## Effect of 9 Gy total-body irradiation on mouse colon metabolites (positive-mode LC-MS)

Saline-infused mice received 9 Gy of cesium-137 gamma radiation in two fractions 3 hours apart, or no radiation. Colons were collected four days later. At this dose the intestinal epithelium, which depends on rapidly dividing crypt cells, is damaged.

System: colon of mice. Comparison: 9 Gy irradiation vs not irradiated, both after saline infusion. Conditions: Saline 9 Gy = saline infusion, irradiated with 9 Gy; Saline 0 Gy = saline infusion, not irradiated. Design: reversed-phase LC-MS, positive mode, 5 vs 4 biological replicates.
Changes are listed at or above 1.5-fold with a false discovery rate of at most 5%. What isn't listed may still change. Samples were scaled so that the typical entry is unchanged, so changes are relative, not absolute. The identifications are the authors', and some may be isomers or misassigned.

Of 106 compounds tested, 10 were higher and 1 lower in “Saline 9 Gy” than in “Saline 0 Gy”.

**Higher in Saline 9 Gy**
name,fold,q
Nicotinic acid,22x,0.01
Indoxyl,13x,0.01
Hypotaurine,5.1x,0.005
Inosine,4.6x,0.01
Kynurenic acid,4.5x,0.02
Adenosine,3x,0.01
CAR 5:0,2.8x,0.02
Adenine,2.7x,0.01
Guanosine,2.7x,0.01
Pantetheine 4'-phosphate,2.3x,0.04

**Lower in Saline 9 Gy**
name,fold,q
Glycerophosphoethanolamine,3x,0.02

Tryptophan-derived compounds rise: indoxyl, which comes from bacterial indole, and kynurenic acid, from the host kynurenine pathway. Nicotinic acid rises as well, and so do purine nucleosides and bases (inosine, adenosine, guanosine, adenine), which fits increased nucleotide breakdown in injured tissue. Microbe-derived metabolites also depend on gut contents and on the microbial community.